Title: Danio rerio mybpc2b, Myosin-binding protein C, fast-type

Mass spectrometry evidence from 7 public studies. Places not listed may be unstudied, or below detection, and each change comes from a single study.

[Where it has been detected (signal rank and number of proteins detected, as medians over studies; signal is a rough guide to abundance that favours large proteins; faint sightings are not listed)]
- larva [rank 150 of 3700 (2 studies, 36 to 270)]
- embryo [rank 420 of 4600 (2 studies, 340 to 500)]
- larval trunk [rank 560 of 5700 (1 study)]
- atrium [rank 2700 of 5300 (1 study)]

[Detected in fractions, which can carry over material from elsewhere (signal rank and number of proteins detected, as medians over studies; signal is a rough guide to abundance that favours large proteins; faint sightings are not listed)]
- skeletal muscle, mitochondria [rank 96 of 1100 (1 study)]